FErroChelatase-Like (fecl-1), Caenorhabditis elegans

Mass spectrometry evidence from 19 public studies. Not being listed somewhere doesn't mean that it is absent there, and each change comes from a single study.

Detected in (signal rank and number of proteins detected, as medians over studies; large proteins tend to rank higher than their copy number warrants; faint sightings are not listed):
* young adult | #1700 of 4900 (1 study)
* dauer larva | #1800 of 3100 (1 study)
* whole animal | #2500 of 5000 (3 studies, 1700 to 3200)
* whole organism | #2300 of 4100 (6 studies, 1400 to 3000)
* larva | #2200 of 3300 (1 study)
* whole body | #3000 of 5100 (3 studies, 2100 to 3400)

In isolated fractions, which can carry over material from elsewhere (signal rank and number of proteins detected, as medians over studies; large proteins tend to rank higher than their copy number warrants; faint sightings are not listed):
* whole animal, insoluble fraction | #770 of 3900 (1 study)

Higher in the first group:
* insoluble fraction of lysate from non-synchronized hsp-17 deletion Caenorhabditis elegans heated at 37 °C; added Sip1 vs no added chaperone: 1.8-fold (n=4)

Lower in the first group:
* soluble fraction of lysate from non-synchronized hsp-17 deletion Caenorhabditis elegans heated at 37 °C; added Sip1 vs no added chaperone: 2.2-fold (n=4)
* whole adult C. elegans worms; day 5 vs day 1 of adulthood, wild type: 1.8-fold (n=4)

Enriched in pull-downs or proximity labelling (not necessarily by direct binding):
* TurboID proximity-labelling pull-downs from adult Caenorhabditis elegans; TurboID::NPP-14 pull-down vs TurboID::PIE-1 3'UTR control: 2.7-fold (n=3)

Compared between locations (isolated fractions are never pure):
* Caenorhabditis elegans; gonad vs intestine, tissue pooled from five worms: 13-fold lower (n=4)